Title: PAQR5 – Membrane progestin receptor gamma, Homo sapiens

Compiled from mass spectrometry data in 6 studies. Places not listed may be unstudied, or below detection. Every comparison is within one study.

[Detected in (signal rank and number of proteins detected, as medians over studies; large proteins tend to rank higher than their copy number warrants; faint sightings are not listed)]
• A549 cells (Homo sapiens with Influenza B virus); rank 3500 of 5300 (1 study)
• A549 cells (Homo sapiens with Influenza A virus); rank 3900 of 5600 (1 study)
• A549 cells; rank 4800 of 7500 (3 studies, 3200 to 6200)
• PSN1 cells; rank 6200 of 8900 (1 study)

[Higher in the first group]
• everolimus vs DMSO [CT5-3hTERT cancer-associated fibroblast spheroids]: 1.6x (n=3)